## BT_4480 Putative cell surface protein, Bacteroides thetaiotaomicron [Q89Z97]

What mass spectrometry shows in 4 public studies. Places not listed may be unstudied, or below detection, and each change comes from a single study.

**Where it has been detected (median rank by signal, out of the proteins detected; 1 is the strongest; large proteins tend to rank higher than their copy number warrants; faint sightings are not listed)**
• cultured cells; rank 1400 of 2000 (2 studies, 1200 to 1500)

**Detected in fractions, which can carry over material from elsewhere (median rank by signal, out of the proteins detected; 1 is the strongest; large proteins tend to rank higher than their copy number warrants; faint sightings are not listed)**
• cultured cells, membranes; rank 140 of 3200 (1 study)

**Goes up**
• outer membrane vesicles from cultures of Bacteroides thetaiotaomicron VPI-5482; glucose-6-phosphate dehydrogenase (BT1221) deletion vs wild type: 5.4× (n=5)
• whole cells of Bacteroides thetaiotaomicron VPI-5482; rokA (glucokinase) deletion vs wild type: 15× (n=5)
• whole cells of Bacteroides thetaiotaomicron VPI-5482; rokA deletion in ppGpp0 background vs ppGpp0 alone: 8× (n=6)

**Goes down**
• whole cells of Bacteroides thetaiotaomicron VPI-5482; ppGpp0 in rokA deletion vs rokA deletion alone: 1.7× (n=5)